## Cricetulus griseus Bet1l – BET1-like protein

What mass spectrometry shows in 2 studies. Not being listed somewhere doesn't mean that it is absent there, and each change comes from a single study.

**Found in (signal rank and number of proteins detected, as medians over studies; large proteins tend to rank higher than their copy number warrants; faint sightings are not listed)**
- CHO-K1GS cells  #3000 of 4700 (1 study)
- CHO-K1 cells  #3500 of 5500 (1 study)

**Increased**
- non-antibody-producing CHO-K1GS cells grown in shake-flask culture | stationary phase (168 h) vs exponential growth phase (96 h) | 1.9× (n=4)